TBP1 26S proteasome regulatory subunit 6A homolog, Oryza sativa

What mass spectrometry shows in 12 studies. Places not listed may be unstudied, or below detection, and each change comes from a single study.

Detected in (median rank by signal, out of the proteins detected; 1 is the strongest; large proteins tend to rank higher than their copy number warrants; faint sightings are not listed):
- cultured cells; #180 of 1900 (1 study)
- leaf (Oryza sativa with Magnaporthe oryzae); #230 of 2300 (1 study)
- anther; #300 of 1700 (1 study)
- leaf; #840 of 6200 (7 studies, 200 to 6000)
- seedling; #730 of 4200 (1 study)
- seed; #1200 of 6000 (1 study)
- shoot; #1900 of 4300 (1 study)
- shoot (Oryza sativa with Rhizoctonia solani); #2000 of 4300 (1 study)

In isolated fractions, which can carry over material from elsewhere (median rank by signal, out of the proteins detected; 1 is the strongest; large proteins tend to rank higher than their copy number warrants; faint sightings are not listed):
- leaf, plasma membrane; #240 of 2000 (1 study)
- leaf sheath, plasma membrane; #480 of 1900 (1 study)